Title: Plasmodium falciparum Erythrocyte membrane-associated antigen (PF3D7_0703500)

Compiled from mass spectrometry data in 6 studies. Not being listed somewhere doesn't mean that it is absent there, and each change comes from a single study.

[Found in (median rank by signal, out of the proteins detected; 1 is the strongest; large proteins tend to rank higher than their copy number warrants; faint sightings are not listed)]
• cultured cells — no. 320 of 3500 (3 studies, 190 to 510)
• gametocytes — no. 380 of 4300 (1 study)
• asexual blood stage (Plasmodium falciparum with Homo sapiens) — no. 490 of 5900 (1 study)
• cultured cells (Plasmodium falciparum with Homo sapiens) — no. 680 of 2500 (1 study)
• stage V gametocytes — no. 790 of 2300 (1 study)